Plasmodium falciparum PF3D7_1310800 (Tetratricopeptide repeat protein, putative)

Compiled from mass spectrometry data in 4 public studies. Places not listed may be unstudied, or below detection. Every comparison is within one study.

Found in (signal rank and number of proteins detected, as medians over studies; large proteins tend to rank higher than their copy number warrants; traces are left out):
stage V gametocytes [no. 1000 of 2300 (1 study)]
asexual blood stage (Plasmodium falciparum with Homo sapiens) [no. 1600 of 5900 (1 study)]
cultured cells [no. 1800 of 3800 (2 studies, 1800 to 1900)]
gametocytes [no. 2600 of 4700 (1 study)]